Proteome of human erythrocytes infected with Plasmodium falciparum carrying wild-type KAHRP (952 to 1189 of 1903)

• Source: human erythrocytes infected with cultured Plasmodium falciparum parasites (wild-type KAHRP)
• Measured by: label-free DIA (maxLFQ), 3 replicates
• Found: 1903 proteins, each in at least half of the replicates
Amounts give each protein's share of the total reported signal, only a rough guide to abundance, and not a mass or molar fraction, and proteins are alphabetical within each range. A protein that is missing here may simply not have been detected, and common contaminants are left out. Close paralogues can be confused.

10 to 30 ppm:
ADSL (Adenylosuccinate lyase) from Homo sapiens; ALDH16A1 (Aldehyde dehydrogenase family 16 member A1) from Homo sapiens; ALDH9A1 (4-trimethylaminobutyraldehyde dehydrogenase) from Homo sapiens; ANP32B (Acidic leucine-rich nuclear phosphoprotein 32 family member B) from Homo sapiens; ANXA11 (Annexin A11) from Homo sapiens; AP1B1 (AP-1 complex subunit beta-1) from Homo sapiens; APOA4 (Apolipoprotein A-IV) from Homo sapiens; APOC4 (Apolipoprotein C-IV) from Homo sapiens; APRT (Adenine phosphoribosyltransferase) from Homo sapiens; ARHGAP1 (Rho GTPase-activating protein 1) from Homo sapiens; ATP11C (Phospholipid-transporting ATPase IG) from Homo sapiens; ATP6V1A (V-type proton ATPase catalytic subunit A) from Homo sapiens; BID (BH3-interacting domain death agonist) from Homo sapiens; BNIP1 (Vesicle transport protein SEC20) from Homo sapiens; BROX (BRO1 domain-containing protein BROX) from Homo sapiens; C1S (Complement C1s subcomponent) from Homo sapiens; CAB39 (Calcium-binding protein 39) from Homo sapiens; CARM1 (Histone-arginine methyltransferase CARM1) from Homo sapiens; CAST (Calpastatin) from Homo sapiens; COPS6 (COP9 signalosome complex subunit 6) from Homo sapiens; CPNE3 (Copine-3) from Homo sapiens.
CUL1 (Cullin-1) from Homo sapiens; CZIB (CXXC motif containing zinc binding protein) from Homo sapiens; DARS1 (Aspartate--tRNA ligase, cytoplasmic) from Homo sapiens; DDB1 (DNA damage-binding protein 1) from Homo sapiens; DHX9 (ATP-dependent RNA helicase A) from Homo sapiens; DNAJB2 (DnaJ homolog subfamily B member 2) from Homo sapiens; DNAJC13 (DnaJ homolog subfamily C member 13) from Homo sapiens; EEF1G (Elongation factor 1-gamma) from Homo sapiens; EIF1AY/EIF1AX (Eukaryotic translation initiation factor 1A, Y-chromosomal) from Homo sapiens; EIF2S3 (Eukaryotic translation initiation factor 2 subunit 3) from Homo sapiens; EIF3J (Eukaryotic translation initiation factor 3 subunit J) from Homo sapiens; EIF4A2 (Eukaryotic initiation factor 4A-II) from Homo sapiens; EMD (Emerin) from Homo sapiens; ENO1 (Alpha-enolase) from Homo sapiens; ERP29 (Endoplasmic reticulum resident protein 29) from Homo sapiens; ETF1 (Eukaryotic peptide chain release factor subunit 1) from Homo sapiens; GAPVD1 (GTPase-activating protein and VPS9 domain-containing protein 1) from Homo sapiens; GLRX (Glutaredoxin-1) from Homo sapiens; GLRX3 (Glutaredoxin-3) from Homo sapiens; GMPR (GMP reductase 1) from Homo sapiens; GNPNAT1 (Glucosamine 6-phosphate N-acetyltransferase) from Homo sapiens.
GOLGA7 (Golgin subfamily A member 7) from Homo sapiens; H1-4/H1-3/H1-2 (Histone H1.4) from Homo sapiens; H2AC11/H2AC7/H2AC20/… (Histone H2A type 1) from Homo sapiens; H2BC11/H2BC17/H2BC3/… (Histone H2B type 1-J) from Homo sapiens; HBG2 (Hemoglobin subunit gamma-2) from Homo sapiens; HEBP1 (Heme-binding protein 1) from Homo sapiens; HMBS (Porphobilinogen deaminase) from Homo sapiens; HNRNPD (Heterogeneous nuclear ribonucleoprotein D0) from Homo sapiens; HP (Haptoglobin) from Homo sapiens; HYOU1 (Hypoxia up-regulated protein 1) from Homo sapiens; ISG20 (Interferon-stimulated gene 20 kDa protein) from Homo sapiens; KPNA6 (Importin subunit alpha-7) from Homo sapiens; LANCL2 (LanC-like protein 2) from Homo sapiens; LGALS3 (Galectin-3) from Homo sapiens; LMAN1 (Protein ERGIC-53) from Homo sapiens; LPCAT3 (Lysophospholipid acyltransferase 5) from Homo sapiens; MBOAT2 (Membrane-bound glycerophospholipid O-acyltransferase 2) from Homo sapiens; MYADM (Myeloid-associated differentiation marker) from Homo sapiens; NPEPPS (Puromycin-sensitive aminopeptidase) from Homo sapiens; PALS2 (Protein PALS2) from Homo sapiens; PDCD10 (Programmed cell death protein 10) from Homo sapiens.
PDXP (Chronophin) from Homo sapiens; PEBP1 (Phosphatidylethanolamine-binding protein 1) from Homo sapiens; PFLG_00134 (Ribosome biogenesis protein tsr1) from Plasmodium falciparum; PFLG_00149 (Bromodomain protein) from Plasmodium falciparum; PFLG_00181 (Zinc finger PHD-type domain-containing protein) from Plasmodium falciparum; PFLG_00191 (Guanidine nucleotide exchange factor) from Plasmodium falciparum; PFLG_00213 (Uncharacterized protein) from Plasmodium falciparum; PFLG_00232 (NE-rich protein) from Plasmodium falciparum; PFLG_00233 (Uncharacterized protein) from Plasmodium falciparum; PFLG_00274 (Phosphatase) from Plasmodium falciparum; PFLG_00281 (DNA-directed RNA polymerase subunit) from Plasmodium falciparum; PFLG_00285 (SET-domain-containing protein) from Plasmodium falciparum; PFLG_00341 (Selenophosphate synthetase) from Plasmodium falciparum; PFLG_00350 (Mago nashi domain-containing protein) from Plasmodium falciparum; PFLG_00375 (Bromo domain-containing protein) from Plasmodium falciparum; PFLG_00488 (Uncharacterized protein) from Plasmodium falciparum; PFLG_00579 (Uncharacterized protein) from Plasmodium falciparum; PFLG_00598 (Cyclin-dependent kinase 2 homolog) from Plasmodium falciparum; PFLG_00606 (6-Cys domain-containing protein) from Plasmodium falciparum; PFLG_00636 (DNA helicase) from Plasmodium falciparum; PFLG_00646 (Phosphatidate phosphatase APP1 catalytic domain-containing protein) from Plasmodium falciparum.
PFLG_00659 (Cytidine triphosphate synthetase) from Plasmodium falciparum; PFLG_00661 (Uncharacterized protein) from Plasmodium falciparum; PFLG_00734 (Zinc finger PHD-type domain-containing protein) from Plasmodium falciparum; PFLG_00750 (Protein kish) from Plasmodium falciparum; PFLG_00766 (Ubiquitin carboxyl-terminal hydrolase) from Plasmodium falciparum; PFLG_00772 (Uncharacterized protein) from Plasmodium falciparum; PFLG_00786 (DNA-directed RNA polymerase subunit) from Plasmodium falciparum; PFLG_00795 (Peroxisome assembly protein 22) from Plasmodium falciparum; PFLG_00858 (valine--tRNA ligase) from Plasmodium falciparum; PFLG_00868 (Exosome complex exonuclease) from Plasmodium falciparum; PFLG_00913 (RNA helicase) from Plasmodium falciparum; PFLG_00983 (Succinate dehydrogenase [ubiquinone] flavoprotein subunit, mitochondrial) from Plasmodium falciparum; PFLG_01036 (Eukaryotic translation initiation factor 2A) from Plasmodium falciparum; PFLG_01043 (Fumarate hydratase) from Plasmodium falciparum; PFLG_01087 (AP2/ERF domain-containing protein) from Plasmodium falciparum; PFLG_01093 (Anonymous antigen-1) from Plasmodium falciparum; PFLG_01123 (Uncharacterized protein) from Plasmodium falciparum; PFLG_01143 (Uncharacterized protein) from Plasmodium falciparum; PFLG_01184 (Arginase) from Plasmodium falciparum; PFLG_01222 (Uncharacterized protein) from Plasmodium falciparum; PFLG_01223 (Nucleolar complex protein 2) from Plasmodium falciparum.
PFLG_01227 (RNA lariat debranching enzyme) from Plasmodium falciparum; PFLG_01231 (Uncharacterized protein) from Plasmodium falciparum; PFLG_01281 (Splicesome-associated protein) from Plasmodium falciparum; PFLG_01294 (Merozoite surface protein 7) from Plasmodium falciparum; PFLG_01313 (Trs120/TRAPPC9 first Ig-like domain-containing protein) from Plasmodium falciparum; PFLG_01316 (Pre-mRNA splicing factor) from Plasmodium falciparum; PFLG_01357 (N-acetyltransferase domain-containing protein) from Plasmodium falciparum; PFLG_01360 (Erythrocyte membrane protein pfemp3) from Plasmodium falciparum; PFLG_01426 (Eukaryotic translation initiation factor 2 gamma subunit) from Plasmodium falciparum; PFLG_01432 (Cytochrome c oxidase assembly protein) from Plasmodium falciparum; PFLG_01459 (Uncharacterized protein) from Plasmodium falciparum; PFLG_01470 (non-specific serine/threonine protein kinase) from Plasmodium falciparum; PFLG_01499 (Uncharacterized protein) from Plasmodium falciparum; PFLG_01515 (Peptidase) from Plasmodium falciparum; PFLG_01550 (Uncharacterized protein) from Plasmodium falciparum; PFLG_01635 (Uncharacterized protein) from Plasmodium falciparum; PFLG_01637 (Uncharacterized protein) from Plasmodium falciparum; PFLG_01685 (Transcription elongation factor Spt6 helix-hairpin-helix motif domain-containing protein) from Plasmodium falciparum; PFLG_01686 (Chloroquine resistance marker protein) from Plasmodium falciparum; PFLG_01691 (Exonuclease V) from Plasmodium falciparum; PFLG_01698 (Uncharacterized protein) from Plasmodium falciparum.
PFLG_01715 (Actin-like protein) from Plasmodium falciparum; PFLG_01717 (Cyclin-dependent kinase 2 homolog) from Plasmodium falciparum; PFLG_01718 (Uncharacterized protein) from Plasmodium falciparum; PFLG_01756 (Uncharacterized protein) from Plasmodium falciparum; PFLG_01819 (Thioredoxin) from Plasmodium falciparum; PFLG_01844 (Pentatricopeptide repeat domain-containing protein) from Plasmodium falciparum; PFLG_01867 (Cleavage and polyadenylation specifity factor protein) from Plasmodium falciparum; PFLG_01870 (ABC transporter) from Plasmodium falciparum; PFLG_01883 (Cleavage and polyadenylation specificity factor subunit 5) from Plasmodium falciparum; PFLG_01895 (Uncharacterized protein) from Plasmodium falciparum; PFLG_01919 (Uncharacterized protein) from Plasmodium falciparum; PFLG_01942 (DNA-directed RNA polymerase subunit beta) from Plasmodium falciparum; PFLG_01943 (Eukaryotic translation initiation factor 5) from Plasmodium falciparum; PFLG_01981 (Uncharacterized protein) from Plasmodium falciparum; PFLG_01998 (mRNA processing protein) from Plasmodium falciparum; PFLG_02000 (SGS domain-containing protein) from Plasmodium falciparum; PFLG_02019 (Uncharacterized protein) from Plasmodium falciparum; PFLG_02067 (Rifin) from Plasmodium falciparum; PFLG_02078 (Cytoadherence linked asexual protein 3.1) from Plasmodium falciparum; PFLG_02144 (ubiquitinyl hydrolase 1) from Plasmodium falciparum; PFLG_02152 (Helicase with Zn-finger domain-containing protein) from Plasmodium falciparum.
PFLG_02165 (Farnesyl pyrophosphate synthase) from Plasmodium falciparum; PFLG_02168 (Minichromosome maintenance protein 3) from Plasmodium falciparum; PFLG_02194 (DNA topoisomerase 2) from Plasmodium falciparum; PFLG_02199 (2-oxoglutarate dehydrogenase e1 component) from Plasmodium falciparum; PFLG_02218 (Stearoyl-CoA desaturase) from Plasmodium falciparum; PFLG_02234 (Uncharacterized protein) from Plasmodium falciparum; PFLG_02273 (Nat10 protein) from Plasmodium falciparum; PFLG_02296 (Sodium/hydrogen exchanger) from Plasmodium falciparum; PFLG_02300 (RAD protein) from Plasmodium falciparum; PFLG_02312 (Uncharacterized protein) from Plasmodium falciparum; PFLG_02344 (Nucleoporin NUP138) from Plasmodium falciparum; PFLG_02354 (Phosphatidylinositol transfer protein 2) from Plasmodium falciparum; PFLG_02357 (Phosphatidylinositol transfer protein) from Plasmodium falciparum; PFLG_02360 (EMP1-trafficking protein) from Plasmodium falciparum; PFLG_02408 (Uncharacterized protein) from Plasmodium falciparum; PFLG_02424 (Ring-infected erythrocyte surface antigen) from Plasmodium falciparum; PFLG_02434 (Uncharacterized protein) from Plasmodium falciparum; PFLG_02437 (Uncharacterized protein) from Plasmodium falciparum; PFLG_02480 (Uncharacterized protein) from Plasmodium falciparum; PFLG_02483 (Isomerase) from Plasmodium falciparum; PFLG_02494 (Uncharacterized protein) from Plasmodium falciparum.
PFLG_02507 (Apical membrane antigen 1) from Plasmodium falciparum; PFLG_02535 (Phosphoenolpyruvate carboxylase) from Plasmodium falciparum; PFLG_02547 (Uncharacterized protein) from Plasmodium falciparum; PFLG_02565 (Rhoptry protein) from Plasmodium falciparum; PFLG_02569 (Uncharacterized protein) from Plasmodium falciparum; PFLG_02577 (Uncharacterized protein) from Plasmodium falciparum; PFLG_02651 (Signal recognition particle 14 kDa protein) from Plasmodium falciparum; PFLG_02671 (LITAF domain-containing protein) from Plasmodium falciparum; PFLG_02707 (Uncharacterized protein) from Plasmodium falciparum; PFLG_02709 (U4/U6-associated RNA splicing factor) from Plasmodium falciparum; PFLG_02733 (Uncharacterized protein) from Plasmodium falciparum; PFLG_02764 (Erythrocyte membrane protein pfemp3) from Plasmodium falciparum; PFLG_02776 (ATP-dependent RNA helicase Ski2/MTR4 C-terminal domain-containing protein) from Plasmodium falciparum; PFLG_02793 (Clathrin light chain) from Plasmodium falciparum; PFLG_02799 (Nucleoside diphosphate kinase) from Plasmodium falciparum; PFLG_02847 (Uncharacterized protein) from Plasmodium falciparum; PFLG_02849 (Uncharacterized protein) from Plasmodium falciparum; PFLG_02867 (Clathrin/coatomer adaptor adaptin-like N-terminal domain-containing protein) from Plasmodium falciparum; PFLG_02919 (SNARE protein) from Plasmodium falciparum; PFLG_02930 (Elongation factor tu) from Plasmodium falciparum; PFLG_02938 (Uncharacterized protein) from Plasmodium falciparum.
PFLG_02946 (BOP1 N-terminal domain-containing protein) from Plasmodium falciparum; PFLG_02963 (mRNA guanylyltransferase) from Plasmodium falciparum; PFLG_03055 (1-deoxy-D-xylulose-5-phosphate reductoisomerase) from Plasmodium falciparum; PFLG_03112 (Uridine phosphorylase) from Plasmodium falciparum; PFLG_03166 (Uncharacterized protein) from Plasmodium falciparum; PLSCR1 (Phospholipid scramblase 1) from Homo sapiens; PPIB (Peptidyl-prolyl cis-trans isomerase B) from Homo sapiens; PPP1R7 (Protein phosphatase 1 regulatory subunit 7) from Homo sapiens; PRAF2 (PRA1 family protein 2) from Homo sapiens; PROZ (Vitamin K-dependent protein Z) from Homo sapiens; PRPSAP2 (Phosphoribosyl pyrophosphate synthase-associated protein 2) from Homo sapiens; PSMC5 (26S proteasome regulatory subunit 8) from Homo sapiens; PSMC6 (26S proteasome regulatory subunit 10B) from Homo sapiens; PSMD11 (26S proteasome non-ATPase regulatory subunit 11) from Homo sapiens; PSMD13 (26S proteasome non-ATPase regulatory subunit 13) from Homo sapiens; PSMD14 (26S proteasome non-ATPase regulatory subunit 14) from Homo sapiens; PSMD3 (26S proteasome non-ATPase regulatory subunit 3) from Homo sapiens; PTGES3 (Prostaglandin E synthase 3) from Homo sapiens; RAB14 (Ras-related protein Rab-14) from Homo sapiens; RBKS (Ribokinase) from Homo sapiens; RDX (Radixin) from Homo sapiens.
RIC8A (Chaperone Ric-8A) from Homo sapiens; RPL13 (Large ribosomal subunit protein eL13) from Homo sapiens; RPLP0/RPLP0P6 (Large ribosomal subunit protein uL10) from Homo sapiens; RPS3 (Small ribosomal subunit protein uS3) from Homo sapiens; SCFD1 (Sec1 family domain-containing protein 1) from Homo sapiens; SERPINA3 (Alpha-1-antichymotrypsin) from Homo sapiens; SERPIND1 (Heparin cofactor 2) from Homo sapiens; SLC12A7 (Solute carrier family 12 member 7) from Homo sapiens; SLC22A23 (Solute carrier family 22 member 23) from Homo sapiens; SLC2A14 (Solute carrier family 2, facilitated glucose transporter member 14) from Homo sapiens; SLC30A7 (Zinc transporter 7) from Homo sapiens; SNCA (Alpha-synuclein) from Homo sapiens; SURF4 (Surfeit locus protein 4) from Homo sapiens; TM9SF3 (Transmembrane 9 superfamily member 3) from Homo sapiens; TMED2 (Transmembrane emp24 domain-containing protein 2) from Homo sapiens; TMED7 (Transmembrane emp24 domain-containing protein 7) from Homo sapiens; TMEM167A (Protein kish-A) from Homo sapiens; TPI1 (Triosephosphate isomerase) from Homo sapiens; TUBB (Tubulin beta chain) from Homo sapiens; TXNL1 (Thioredoxin-like protein 1) from Homo sapiens; UBE2K (Ubiquitin-conjugating enzyme E2 K) from Homo sapiens.
UBE2M (NEDD8-conjugating enzyme Ubc12) from Homo sapiens; UBE2O ((E3-independent) E2 ubiquitin-conjugating enzyme) from Homo sapiens; VAC14 (Protein VAC14 homolog) from Homo sapiens; VAPB (Vesicle-associated membrane protein-associated protein B/C) from Homo sapiens; VPS4A (Vacuolar protein sorting-associated protein 4A) from Homo sapiens; WDR91 (WD repeat-containing protein 91) from Homo sapiens; WIPI2 (WD repeat domain phosphoinositide-interacting protein 2) from Homo sapiens.